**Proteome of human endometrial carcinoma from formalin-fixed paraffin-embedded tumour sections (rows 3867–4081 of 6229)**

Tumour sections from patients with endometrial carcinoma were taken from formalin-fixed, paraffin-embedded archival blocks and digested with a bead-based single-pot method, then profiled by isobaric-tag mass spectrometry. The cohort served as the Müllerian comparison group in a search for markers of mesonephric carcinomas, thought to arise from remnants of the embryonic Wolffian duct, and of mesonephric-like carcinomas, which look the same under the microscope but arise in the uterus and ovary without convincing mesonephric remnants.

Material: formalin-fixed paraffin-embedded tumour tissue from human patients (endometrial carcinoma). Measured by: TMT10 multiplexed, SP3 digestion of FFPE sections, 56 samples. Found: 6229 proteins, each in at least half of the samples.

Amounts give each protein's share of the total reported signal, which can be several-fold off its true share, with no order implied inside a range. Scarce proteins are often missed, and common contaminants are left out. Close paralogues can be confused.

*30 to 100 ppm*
Multidrug resistance-associated protein 1 (ABCC1); ATP-binding cassette sub-family C member 3 (ABCC3); Proline-rich AKT1 substrate 1 (AKT1S1); Alkaline phosphatase, germ cell type (ALPG); Ankyrin repeat domain-containing protein 54 (ANKRD54); Diamine oxidase [copper-containing] (AOC1); AP-1 complex subunit sigma-2 (AP1S2); DNA dC->dU-editing enzyme APOBEC-3G (APOBEC3G); Rho GTPase-activating protein 35 (ARHGAP35); Damage-control phosphatase ARMT1 (ARMT1); Arylsulfatase A (ARSA); Arf-GAP with SH3 domain, ANK repeat and PH domain-containing protein 2 (ASAP2); ATP synthase F(1) complex subunit epsilon, mitochondrial (ATP5F1E); V-type proton ATPase 116 kDa subunit a 1 (ATP6V0A1); Transcription regulator protein BACH1 (BACH1); D-beta-hydroxybutyrate dehydrogenase, mitochondrial (BDH1); Calcium/calmodulin-dependent protein kinase type II subunit gamma (CAMK2G); Calpain-6 (CAPN6); Caspase-4 (CASP4); Endosialin (CD248); Hematopoietic progenitor cell antigen CD34 (CD34); CD81 antigen (CD81); Cyclin-dependent kinase 13 (CDK13).
Cyclin-dependent kinase 2 (CDK2); Cyclin-dependent kinase 9 (CDK9); Cyclin-dependent kinase inhibitor 1B (CDKN1B); Major centromere autoantigen B (CENPB); Centromere protein F (CENPF); Cilia- and flagella-associated protein 20 (CFAP20); Chromodomain-helicase-DNA-binding protein 3 (CHD3); Charged multivesicular body protein 7 (CHMP7); Methylosome subunit pICln (CLNS1A); CB1 cannabinoid receptor-interacting protein 1 (CNRIP1); Cleavage and polyadenylation specificity factor subunit 4 (CPSF4); Protein disulfide isomerase CRELD2 (CRELD2); Quinone oxidoreductase-like protein 1 (CRYZL1); Casein kinase II subunit alpha' (CSNK2A2); Uncharacterized protein CXorf38 (CXorf38); Disabled homolog 2-interacting protein (DAB2IP); DDB1- and CUL4-associated factor 7 (DCAF7); dCTP pyrophosphatase 1 (DCTPP1); DCN1-like protein 1 (DCUN1D1); Epithelial discoidin domain-containing receptor 1 (DDR1); DDRGK domain-containing protein 1 (DDRGK1); Probable ATP-dependent RNA helicase DDX47 (DDX47); Decreased expression in renal and prostate cancer protein (DERPC).
Dihydrofolate reductase (DHFR); DnaJ homolog subfamily C member 21 (DNAJC21); Axonemal dynein light intermediate polypeptide 1 (DNALI1); Diphthine methyl ester synthase (DPH5); Protein Dr1 (DR1); Dual specificity protein phosphatase 23 (DUSP23); Nondiscriminating glutamyl-tRNA synthetase EARS2, mitochondrial (EARS2); ER membrane protein complex subunit 4 (EMC4); Mitochondrial enolase superfamily member 1 (ENOSF1); Exosome complex component CSL4 (EXOSC1); Exosome complex component RRP45 (EXOSC9); Soluble lamin-associated protein of 75 kDa (FAM169A); Bis(5'-adenosyl)-triphosphatase (FHIT); Tissue alpha-L-fucosidase (FUCA1); FUN14 domain-containing protein 2 (FUNDC2); Frizzled-6 (FZD6); Galactose-1-phosphate uridylyltransferase (GALT); Guanylate-binding protein 4 (GBP4); Grancalcin (GCA); Glucocorticoid modulatory element-binding protein 2 (GMEB2); Golgi phosphoprotein 3-like (GOLPH3L); Glutathione peroxidase 7 (GPX7); Glutamate-rich WD repeat-containing protein 1 (GRWD1).
Transcription initiation factor IIA subunit 2 (GTF2A2); General transcription factor IIF subunit 2 (GTF2F2); Putative GTP-binding protein 6 (GTPBP6); Guanylate cyclase soluble subunit alpha-2 (GUCY1A2); Hyaluronan and proteoglycan link protein 3 (HAPLN3); 3'-5' exoribonuclease HELZ2 (HELZ2); Protein HEXIM1 (HEXIM1); Homogentisate 1,2-dioxygenase (HGD); Biotin--protein ligase (HLCS); Homeobox protein Hox-A10 (HOXA10); Heat shock factor protein 1 (HSF1); Islet cell autoantigen 1 (ICA1); Insulin-like growth factor 1 receptor (IGF1R); Phosphatidylinositol 3,4,5-trisphosphate 5-phosphatase 1 (INPP5D); Integrin alpha-M (ITGAM); Inosine triphosphate pyrophosphatase (ITPA); Junction-mediating and -regulatory protein (JMY); Jupiter microtubule associated homolog 1 (JPT1); Uncharacterized protein KIAA2013 (KIAA2013); Histone-lysine N-methyltransferase 2D (KMT2D); Lysosome-associated membrane glycoprotein 2 (LAMP2); Leucine-rich repeat-containing protein 1 (LRRC1); Leucine-rich repeat-containing protein 41 (LRRC41).
Protein LZIC (LZIC); Cation-dependent mannose-6-phosphate receptor (M6PR); Mitogen-activated protein kinase kinase kinase 7 (MAP3K7); Microtubule-associated serine/threonine-protein kinase 4 (MAST4); Myc-associated zinc finger protein (MAZ); Chromatin modification-related protein MEAF6 (MEAF6); Mediator of RNA polymerase II transcription subunit 17 (MED17); Mediator of RNA polymerase II transcription subunit 25 (MED25); eEF1A lysine and N-terminal methyltransferase (METTL13); Methyltransferase-like 26 (METTL26); Calcium uptake protein 1, mitochondrial (MICU1); MOB kinase activator 2 (MOB2); MOB-like protein phocein (MOB4); Protein MON2 homolog (MON2); Myelin protein zero-like protein 1 (MPZL1); Large ribosomal subunit protein mL63 (MRPL57); Small ribosomal subunit protein uS10m (MRPS10); Small ribosomal subunit protein mS40 (MRPS18B); Small ribosomal subunit protein mS26 (MRPS26); Mitochondrial amidoxime-reducing component 1 (MTARC1); Mucin-16 (MUC16); SH2/SH3 adapter protein NCK1 (NCK1); Nuclear distribution protein nudE homolog 1 (NDE1).
Protein NDRG3 (NDRG3); NADH dehydrogenase [ubiquinone] 1 alpha subcomplex subunit 8 (NDUFA8); NADH dehydrogenase [ubiquinone] 1 beta subcomplex subunit 5, mitochondrial (NDUFB5); NADH dehydrogenase [ubiquinone] iron-sulfur protein 6, mitochondrial (NDUFS6); Serine/threonine-protein kinase Nek1 (NEK1); Serine/threonine-protein kinase Nek7 (NEK7); Nuclear factor 1 X-type (NFIX); Nuclear transcription factor Y subunit gamma (NFYC); Notchless protein homolog 1 (NLE1); Nicotinamide/nicotinic acid mononucleotide adenylyltransferase 1 (NMNAT1); Nicotinamide N-methyltransferase (NNMT); Neuropilin-1 (NRP1); 5'-nucleotidase domain-containing protein 1 (NT5DC1); Protein N-terminal asparagine amidohydrolase (NTAN1); NudC domain-containing protein 2 (NUDCD2); 3-oxoacyl-[acyl-carrier-protein] synthase, mitochondrial (OXSM); Platelet-activating factor acetylhydrolase IB subunit alpha2 (PAFAH1B2); Polyadenylate-binding protein-interacting protein 2 (PAIP2); p21-activated protein kinase-interacting protein 1 (PAK1IP1); Papilin (PAPLN); Inactive tyrosine-protein kinase PEAK1 (PEAK1); PHD and RING finger domain-containing protein 1 (PHRF1); Phytanoyl-CoA dioxygenase domain-containing protein 1 (PHYHD1).
Membrane-associated phosphatidylinositol transfer protein 1 (PITPNM1); 1-phosphatidylinositol 4,5-bisphosphate phosphodiesterase beta-1 (PLCB1); Procollagen-lysine,2-oxoglutarate 5-dioxygenase 2 (PLOD2); Plasmalemma vesicle-associated protein (PLVAP); Pyridoxine-5'-phosphate oxidase (PNPO); Centrosomal protein POC5 (POC5); GDP-fucose protein O-fucosyltransferase 1 (POFUT1); DNA-directed RNA polymerase I subunit RPA49 (POLR1E); Peptidyl-prolyl cis-trans isomerase-like 4 (PPIL4); Serine/threonine-protein phosphatase 2A catalytic subunit alpha isoform (PPP2CA); Serine/threonine-protein phosphatase 6 regulatory subunit 2 (PPP6R2); Phosphoribosyl pyrophosphate synthase-associated protein 1 (PRPSAP1); Proline-rich protein 15 (PRR15); Proteasome activator complex subunit 4 (PSME4); Proline-serine-threonine phosphatase-interacting protein 2 (PSTPIP2); Prostacyclin synthase (PTGIS); Receptor-type tyrosine-protein phosphatase alpha (PTPRA); Ras-related protein Rab-24 (RAB24); Ras-related protein Rab-33B (RAB33B); RNA-binding protein 6 (RBM6); Replication factor C subunit 3 (RFC3); Roundabout homolog 2 (ROBO2); Ribulose-phosphate 3-epimerase (RPE).
Ribosomal protein eL42-like (RPL36AL); Ribosomal RNA-processing protein 7 homolog A (RRP7A); Ribosomal RNA-processing protein 8 (RRP8); Reticulon-1 (RTN1); Syndecan-2 (SDC2); Syndecan-4 (SDC4); Histone-lysine N-methyltransferase SETD7 (SETD7); Monocarboxylate transporter 1 (SLC16A1); ADP/ATP translocase 3 (SLC25A6); Acid sphingomyelinase-like phosphodiesterase 3b (SMPDL3B); SNARE-associated protein Snapin (SNAPIN); Smad nuclear-interacting protein 1 (SNIP1); U1 small nuclear ribonucleoprotein C (SNRPC); Steroid receptor RNA activator 1 (SRA1); START domain-containing protein 10 (STARD10); Protein TANC1 (TANC1); TRAF family member-associated NF-kappa-B activator (TANK); Serine/threonine-protein kinase TAO1 (TAOK1); TBC1 domain family member 17 (TBC1D17); Transducin beta-like protein 3 (TBL3); Testis-expressed protein 10 (TEX10); Threonine synthase-like 1 (THNSL1); Transmembrane 9 superfamily member 3 (TM9SF3).
Transmembrane 9 superfamily member 4 (TM9SF4); Transmembrane protein 205 (TMEM205); Transmembrane protein 230 (TMEM230); Transmembrane protein 87A (TMEM87A); Trimethyllysine dioxygenase, mitochondrial (TMLHE); Thioredoxin-related transmembrane protein 4 (TMX4); Transportin-2 (TNPO2); DNA topoisomerase 3-beta-1 (TOP3B); Transformer-2 protein homolog alpha (TRA2A); TRAF-type zinc finger domain-containing protein 1 (TRAFD1); Trafficking protein particle complex subunit 11 (TRAPPC11); E3 ubiquitin-protein ligase TRIM33 (TRIM33); tRNA (guanine(27)-N(2))-dimethyltransferase (TRMT1L); UDP-N-acetylhexosamine pyrophosphorylase-like protein 1 (UAP1L1); Ubiquitin-associated domain-containing protein 2 (UBAC2); Ubiquitin-conjugating enzyme E2 E3 (UBE2E3); Ubiquitin-like protein 4A (UBL4A); E3 ubiquitin-protein ligase UBR1 (UBR1); E3 ubiquitin-protein ligase UHRF1 (UHRF1); rRNA-processing protein UTP23 homolog (UTP23); Valine--tRNA ligase, mitochondrial (VARS2); Vitamin K epoxide reductase complex subunit 1 (VKORC1); Intermembrane lipid transfer protein VPS13D (VPS13D).
Vam6/Vps39-like protein (VPS39); WD repeat-containing protein 36 (WDR36); Protein Wnt-5a (WNT5A); DNA repair protein complementing XP-C cells (XPC); Exportin-4 (XPO4); Zinc finger CCCH-type antiviral protein 1-like (ZC3HAV1L); E3 ubiquitin-protein ligase ZNF598 (ZNF598); Zinc finger protein 800 (ZNF800).